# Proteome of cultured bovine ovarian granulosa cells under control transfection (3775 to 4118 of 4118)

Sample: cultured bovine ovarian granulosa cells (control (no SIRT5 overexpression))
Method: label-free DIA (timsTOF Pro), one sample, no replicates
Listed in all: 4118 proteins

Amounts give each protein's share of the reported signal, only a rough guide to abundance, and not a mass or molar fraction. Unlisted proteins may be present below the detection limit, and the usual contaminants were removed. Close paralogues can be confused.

symbol,name,amount (ppm)
CRYZL1,Quinone oxidoreductase-like protein 1,23
FAF2,FAS-associated factor 2,23
FHIP2B,FHF complex subunit HOOK interacting protein 2B,23
RENBP,N-acylglucosamine 2-epimerase,22
VAMP1,Vesicle-associated membrane protein 1,22
TMEM256,Transmembrane protein 256,22
DIP2B,Disco interacting B,22
ECSIT,"Evolutionarily conserved signaling intermediate in Toll pathway, mitochondrial",22
NUMB,NUMB protein,22
NUBP1,Cytosolic Fe-S cluster assembly factor NUBP1,22
PEX19,Peroxisomal biogenesis factor 19,22
ATPAF1,ATP synthase mitochondrial F1 complex assembly factor 1,22
NOLC1,Nucleolar and coiled-body phosphoprotein 1,22
E1BKE3,,22
RAB27B,Ras-related protein Rab-27B,22
LOC510536,Protein associated with ABC transporters,22
NDE1,NudE neurodevelopment protein 1,22
LACTB2,Endoribonuclease LACTB2,22
ADPRM,Manganese-dependent ADP-ribose/CDP-alcohol diphosphatase,22
PEX1,Peroxisomal ATPase PEX1,22
MFAP1,Microfibrillar-associated protein 1,22
ATG13,Autophagy-related protein 13,22
TMEM9B,"TMEM9 domain family, member B",22
MAPK7,Mitogen-activated protein kinase 7,22
PRPF3,U4/U6 small nuclear ribonucleoprotein Prp3,22
CALCOCO1,Calcium-binding and coiled-coil domain-containing protein 1,22
EXOSC10,Exosome complex component 10,22
CAMLG,Guided entry of tail-anchored proteins factor,22
TSPAN6,Tetraspanin-6,22
CADM4,Cell adhesion molecule 4,22
HECTD3,E3 ubiquitin-protein ligase HECTD3,22
AFG1L,AFG1-like ATPase,22
COMMD4,COMM domain-containing protein 4,22
DHX37,DEAH-box helicase 37,22
CLPB,Mitochondrial disaggregase,22
MACROH2A2,Core histone macro-H2A,21
BOD1L1,Biorientation of chromosomes in cell division 1 like 1,21
P4HA3,Prolyl 4-hydroxylase subunit alpha-3,21
TRIP10,Thyroid hormone receptor interactor 10,21
ADAM17,ADAM metallopeptidase domain 17,21
GTF2H1,"General transcription factor IIH, polypeptide 1, 62kDa",21
GLMN,"Glomulin, FKBP associated protein",21
CTR9,RNA polymerase-associated protein CTR9 homolog,21
CRLF3,Cytokine receptor-like factor 3,21
IKBKG,NF-kappa-B essential modulator,21
SLC29A2,Equilibrative nucleoside transporter 2,21
HTATSF1,17S U2 SnRNP complex component HTATSF1,21
LRRC14,Leucine-rich repeat-containing protein 14,21
ZFP36L1,mRNA decay activator protein ZFP36,21
CNOT7,CCR4-NOT transcription complex subunit 7,21
EARS2,"Nondiscriminating glutamyl-tRNA synthetase EARS2, mitochondrial",21
F1MHB9,,21
FUCA2,Alpha-L-fucosidase,21
LOC534181,5'-nucleotidase,21
CIB1,Calcium and integrin-binding protein 1,21
SNX27,Sorting nexin-27,21
XIAP,E3 ubiquitin-protein ligase XIAP,21
DAXX,Death domain-associated protein 6,21
FDXR,"NADPH:adrenodoxin oxidoreductase, mitochondrial",21
C3H1orf50,Chromosome 3 C1orf50 homolog,21
ITSN1,Intersectin-1,21
S100A14,Protein S100-A14,21
EFCAB14,EF-hand calcium binding domain 14,20
BCAS3,BCAS3 microtubule associated cell migration factor,20
COMMD8,COMM domain containing 8,20
NAT14,Probable N-acetyltransferase 14,20
DNAL1,Acyl-CoA thioesterase 4,20
GLA,Alpha-galactosidase,20
DYNLT1,Dynein light chain Tctex-type 1,20
ITM2C,Integral membrane protein 2C,20
TRIP4,Thyroid hormone receptor interactor 4,20
F1MHD4,,20
GGPS1,Geranylgeranyl pyrophosphate synthase,20
ITPK1,Inositol-tetrakisphosphate 1-kinase,20
SYMPK,Symplekin,20
GTF2F1,General transcription factor IIF subunit 1,20
PHF6,PHD finger protein 6,20
DECR2,"Peroxisomal 2,4-dienoyl-CoA reductase [(3E)-enoyl-CoA-producing]",20
RING1,E3 ubiquitin-protein ligase RING1,20
CAMSAP2,Calmodulin regulated spectrin associated protein family member 2,20
GTF2H4,General transcription factor IIH subunit 4,20
NR3C1,Glucocorticoid receptor,20
AKAP6,A-kinase anchor protein 6,20
BCKDK,Branched-chain alpha-ketoacid dehydrogenase kinase,20
HK2,Hexokinase-2,20
RPP30,Ribonuclease P protein subunit p30,20
GEMIN5,Gem-associated protein 5,20
NDUFAF6,"NADH dehydrogenase (ubiquinone) complex I, assembly factor 6",20
MRE11,Double-strand break repair protein,19
FADS3,Fatty acid desaturase 3,19
TCEA1,Transcription elongation factor A protein 1,19
MCCC2,"Methylcrotonoyl-CoA carboxylase beta chain, mitochondrial",19
VEZT,Vezatin,19
ZFYVE26,Zinc finger FYVE domain-containing protein 26,19
THNSL1,Threonine synthase like 1,19
ANAPC4,Anaphase-promoting complex subunit 4,19
SRBD1,S1 RNA binding domain 1,19
CDC40,Pre-mRNA-processing factor 17,19
GID8,Glucose-induced degradation protein 8 homolog,19
USP34,Ubiquitin carboxyl-terminal hydrolase 34,19
PRRC2A,Proline rich coiled-coil 2A,19
TGFBR1,TGF-beta receptor type-1,19
A0A3Q1M6V1,,19
TIMP2,Metalloproteinase inhibitor 2,19
RNF14,E3 ubiquitin-protein ligase RNF14,19
CFDP1,Craniofacial development protein 1,19
SNX7,Sorting nexin 7,19
HDDC3,"Guanosine-3',5'-bis(diphosphate) 3'-pyrophosphohydrolase MESH1",19
CPSF1,Cleavage and polyadenylation specificity factor subunit 1,19
FBXW8,F-box/WD repeat-containing protein 8,19
NBEA,Neurobeachin,19
VPS37C,VPS37C subunit of ESCRT-I,19
TARBP2,RISC-loading complex subunit TARBP2,19
POLR2A,DNA-directed RNA polymerase II subunit RPB1,19
CWF19L1,CWF19-like protein 1,19
CEMIP2,hyaluronoglucosaminidase,19
PTEN,"Phosphatidylinositol 3,4,5-trisphosphate 3-phosphatase and dual-specificity protein phosphatase PTEN",19
MRPS16,Small ribosomal subunit protein bS16m,18
FBXO6,F-box only protein 6,18
MRPL1,Large ribosomal subunit protein uL1m,18
PISD,"Phosphatidylserine decarboxylase proenzyme, mitochondrial",18
CRBN,Protein cereblon,18
TRABD,TraB domain-containing protein,18
PTPRF,Receptor-type tyrosine-protein phosphatase F,18
RMDN2,Regulator of microtubule dynamics protein 2,18
PHACTR4,Phosphatase and actin regulator 4,18
WDR13,WD repeat-containing protein 13,18
ARL6,ADP-ribosylation factor-like protein 6,18
FOXO1,Forkhead box protein O1,18
OCIAD2,OCIA domain-containing protein 2,18
TRAPPC6B,Trafficking protein particle complex subunit 6B,18
ANKRD39,Ankyrin repeat domain-containing protein 39,18
CD2BP2,CD2 antigen cytoplasmic tail-binding protein 2,18
RRP8,Ribosomal RNA-processing protein 8,18
LRRC8E,Volume-regulated anion channel subunit LRRC8E,18
UBQLN2,Ubiquilin 2,18
AP5B1,AP-5 complex subunit beta-1,18
ADO,2-aminoethanethiol dioxygenase,18
PPP1R14B,Protein phosphatase 1 regulatory subunit 14,18
TMEM14C,Transmembrane protein 14C,17
ATRN,Attractin,17
DHX32,Putative pre-mRNA-splicing factor ATP-dependent RNA helicase DHX32,17
EXOSC9,Exosome complex component RRP45,17
SOS1,SOS Ras/Rac guanine nucleotide exchange factor 1,17
CDK9,Cyclin-dependent kinase 9,17
FAM169A,Family with sequence similarity 169 member A,17
IGF1R,Tyrosine-protein kinase receptor,17
POLR1D,DNA-directed RNA polymerases I and III subunit RPAC2,17
TXLNG,Taxilin gamma,17
POGLUT3,Protein O-glucosyltransferase 3,17
WIPI2,WD repeat domain phosphoinositide-interacting protein 2,17
CDC123,Translation initiation factor eIF2 assembly protein,17
UTP23,rRNA-processing protein UTP23 homolog,17
AVEN,Apoptosis and caspase activation inhibitor,17
CANT1,Soluble calcium-activated nucleotidase 1,17
FTL,Ferritin light chain,17
PHKA1,Phosphorylase b kinase regulatory subunit,17
ATAD2,ATPase family AAA domain-containing protein 2,17
PDPK1,non-specific serine/threonine protein kinase,17
SUGP1,SURP and G-patch domain-containing protein 1,17
TTC21B,Tetratricopeptide repeat protein 21B,17
GOLGA1,Golgin subfamily A member 1,17
METTL15,12S rRNA N(4)-cytidine methyltransferase METTL15,17
ME3,Malic enzyme,17
CDK12,Cyclin-dependent kinase 12,17
PPHLN1,Periphilin 1,16
PHLDB1,Pleckstrin homology-like domain family B member 1,16
PIGN,GPI ethanolamine phosphate transferase 1,16
AGRN,Agrin,16
EIF1AD,Probable RNA-binding protein EIF1AD,16
VMA22,Vacuolar ATPase assembly protein VMA22,16
TBCC,Tubulin-specific chaperone C,16
OTUD6B,ubiquitinyl hydrolase 1,16
NANP,N-acylneuraminate-9-phosphatase,16
GATAD2A,GATA zinc finger domain containing 2A,16
TPST2,Protein-tyrosine sulfotransferase 2,16
PLSCR4,Phospholipid scramblase,16
OVCA2,Esterase OVCA2,16
NACC1,Nucleus accumbens associated 1,16
ARID1B,AT-rich interaction domain 1B,16
ZNF384,Zinc finger protein 384,16
GPAT4,Glycerol-3-phosphate acyltransferase 4,16
WNT5A,Protein Wnt,16
DLG3,Discs large MAGUK scaffold protein 3,16
PHLDB2,Pleckstrin homology like domain family B member 2,16
NUP37,Nucleoporin Nup37,16
GPC4,Glypican 4,16
ATG101,Autophagy-related protein 101,16
KIAA1671,KIAA1671,15
NGLY1,Peptide-N(4)-(N-acetyl-beta-glucosaminyl)asparagine amidase,15
PDSS2,Decaprenyl diphosphate synthase subunit 2,15
MAPRE2,Microtubule-associated protein RP/EB family member 2,15
CASP13/CASP4,Caspase-13,15
SDAD1,Protein SDA1 homolog,15
RBM15,RNA-binding protein 15,15
WWC3,WWC family member 3,15
TUFT1,Tuftelin,15
CCNL1,Cyclin L1,15
PDK3,Protein-serine/threonine kinase,15
ZC3H7A,ZC3H7A protein,15
SIN3A,Paired amphipathic helix protein Sin3a,15
AP5Z1,Adaptor related protein complex 5 subunit zeta 1,15
RAVER1,Ribonucleoprotein PTB-binding 1,15
BRI3BP,BRI3BP protein,15
STRADA,STE20-related kinase adapter protein alpha,15
SYTL2,Synaptotagmin-like protein 2,15
GLDC,Glycine cleavage system P protein,15
PRORP,Mitochondrial ribonuclease P catalytic subunit,15
HS2ST1,Heparan sulfate 2-O-sulfotransferase 1,15
NOSTRIN,Nostrin,15
DYRK1B,dual-specificity kinase,15
ZNF428,Zinc finger protein 428,15
BCAR3,Breast cancer anti-estrogen resistance protein 3 homolog,14
CHMP4A,Charged multivesicular body protein 4a,14
GTPBP8,GTP-binding protein 8,14
DOCK1,Dedicator of cytokinesis 1,14
MNAT1,CDK-activating kinase assembly factor MAT1,14
EXOSC8,Exosome complex component RRP43,14
GTF2H2,General transcription factor IIH subunit 2,14
ARHGEF17,Rho guanine nucleotide exchange factor 17,14
SLC2A13,Proton myo-inositol cotransporter,14
SORD,Sorbitol dehydrogenase,14
CTTNBP2NL,CTTNBP2 N-terminal like,14
KEAP1,Kelch-like ECH-associated protein 1,14
STAT5B,Signal transducer and activator of transcription 5B,14
SPG11,"SPG11 vesicle trafficking associated, spatacsin",14
MARK1,Serine/threonine-protein kinase MARK1,14
KCMF1,E3 ubiquitin-protein ligase KCMF1,14
BCAP29,B-cell receptor-associated protein 29,14
APAF1,Apoptotic protease-activating factor 1,14
EED,Polycomb protein EED,14
PBRM1,Protein polybromo-1,14
NELFE,Negative elongation factor E,14
PLAT,Tissue-type plasminogen activator,14
RCHY1,RING finger and CHY zinc finger domain-containing protein 1,14
HERC2,E3 ubiquitin-protein ligase HERC2,14
ADNP,Activity-dependent neuroprotector homeobox protein,14
PROS1,Vitamin K-dependent protein S,14
MAVS,Mitochondrial antiviral-signaling protein,14
MTURN,Maturin,13
IBTK,Inhibitor of Bruton tyrosine kinase,13
UAP1L1,UDP-N-acetylglucosamine pyrophosphorylase 1 like 1,13
LOC112444847,Interferon-induced transmembrane protein 1,13
TGFBI,Transforming growth factor-beta-induced protein ig-h3,13
MCL1,"MCL1 apoptosis regulator, BCL2 family member",13
E1BHC5,,13
BAG2,BAG family molecular chaperone regulator 2,13
PTBP3,Polypyrimidine tract-binding protein 3,13
MGRN1,E3 ubiquitin-protein ligase,13
MRPS18C,Small ribosomal subunit protein bS18m,13
WARS2,"Tryptophan--tRNA ligase, mitochondrial",13
GATA6,GATA binding protein 6,13
PPP4R3A,SMEK homolog 1,13
POLR3A,DNA-directed RNA polymerase III subunit RPC1,13
HSBP1,Heat shock factor-binding protein 1,13
SYT1,Synaptotagmin-1,13
DNTTIP2,Deoxynucleotidyltransferase terminal-interacting protein 2,13
MECP2,Methyl-CpG-binding protein 2,13
TAOK1,non-specific serine/threonine protein kinase,13
POLR2I,DNA-directed RNA polymerase II subunit RPB9,13
FLAD1,FAD synthase,12
GPALPP1,GPALPP motifs-containing protein 1,12
SNAP47,Synaptosomal-associated protein 47,12
LMOD1,Leiomodin-1,12
SART1,"Spliceosome associated factor 1, recruiter of U4/U6.U5 tri-snRNP",12
ATG16L1,Autophagy related 16 like 1,12
MDN1,Midasin,12
MRPL30,Large ribosomal subunit protein uL30m,12
BORCS7,BLOC-1-related complex subunit 7,12
SNF8,Vacuolar-sorting protein SNF8,12
TAOK3,Serine/threonine-protein kinase TAO3,12
RPRD2,Regulation of nuclear pre-mRNA domain-containing protein 2,12
CCNT2,Cyclin-T1,12
SPART,Spartin,12
NDUFA7,NADH dehydrogenase [ubiquinone] 1 alpha subcomplex subunit 7,12
NMI,N-myc and STAT interactor,12
ATP11A,Phospholipid-transporting ATPase,12
ROR1,Receptor tyrosine kinase like orphan receptor 1,12
DYNC1I1,Cytoplasmic dynein 1 intermediate chain 1,11
EML3,Echinoderm microtubule-associated protein-like 3,11
DSE,Dermatan-sulfate epimerase,11
PEX16,Peroxisomal membrane protein PEX16,11
SOAT1,O-acyltransferase,11
AQR,RNA helicase aquarius,11
ARHGAP5,Rho GTPase-activating protein 5,11
FKBP14,peptidylprolyl isomerase,11
SF3B4,Splicing factor 3B subunit 4,11
ADISSP,Adipose-secreted signaling protein,11
MT2A,Metallothionein-2,11
RPUSD4,"Pseudouridylate synthase RPUSD4, mitochondrial",11
ARB2A,ARB2 cotranscriptional regulator A,11
C2CD2L,C2CD2L protein,11
TEX10,Testis-expressed protein 10,11
STK11,non-specific serine/threonine protein kinase,10
STX6,Syntaxin 6,10
TBC1D22A,TBC1 domain family member 22A,10
TCAM1,Intercellular adhesion molecule 3,10
AKAP13,A-kinase anchoring protein 13,10
POLR2D,DNA-directed RNA polymerase II subunit RPB4,10
PPP1R11,E3 ubiquitin-protein ligase PPP1R11,10
MPI,Mannose-6-phosphate isomerase,10
SFXN2,Sideroflexin-2,9.9
CYRIA,CYFIP-related Rac1 interactor A,9.7
NEDD1,Protein NEDD1,9.6
RASAL2,RAS protein activator like 2,9.6
NDC1,Nucleoporin NDC1,9.6
TRAFD1,TRAF-type zinc finger domain-containing protein 1,9.5
F1MK42,,9.4
CTSF,Cathepsin F,9.4
RCL1,RNA 3'-terminal phosphate cyclase-like protein,9.4
CYB5D2,Membrane-associated progesterone receptor component 1,9
UBE3B,Ubiquitin-protein ligase E3B,8.9
CCDC134,Coiled-coil domain containing 134,8.8
ETNK1,ethanolamine kinase,8.8
USP3,Ubiquitin carboxyl-terminal hydrolase,8.7
EP300,histone acetyltransferase,8.5
CAPRIN2,Caprin-2,8.5
TRIM3,Tripartite motif-containing protein 3,8.4
COQ6,"Ubiquinone biosynthesis monooxygenase COQ6, mitochondrial",8.3
LOX,Lysyl oxidase homolog,8
HECTD4,HECT domain E3 ubiquitin protein ligase 4,7.8
BRAP,BRCA1-associated protein,7.8
PCM1,Pericentriolar material 1,7.6
TTYH3,Protein tweety homolog,7.4
RNF11,RING finger protein 11,7.4
RFXAP,Regulatory factor X associated protein,7.3
RDH13,NADP-retinol dehydrogenase,6.9
SMYD5,Protein-lysine N-trimethyltransferase SMYD5,6.2
SMURF2,E3 ubiquitin-protein ligase,6.1
BMP1,Metalloendopeptidase,5.5
PIP4K2C,Phosphatidylinositol 5-phosphate 4-kinase type-2 gamma,5.4
FADS1,Fatty acid desaturase 1,5.4
PKD2,Polycystin-2,5.3
CCDC186,Coiled-coil domain containing 186,5.3
A0A3Q1LX74,,4
WNK1,non-specific serine/threonine protein kinase,3.9
RBBP6,E3 ubiquitin-protein ligase RBBP6,3.9
LATS1,non-specific serine/threonine protein kinase,3.8
SCAF11,SR-related CTD associated factor 11,3.6
CEP170B,Centrosomal protein 170B,3.3
CDKN2AIP,CDKN2A interacting protein,2.8
GPATCH8,G-patch domain containing 8,2.5
CEP97,Centrosomal protein of 97 kDa,1.7
CRELD2,Protein disulfide isomerase CRELD2,1.4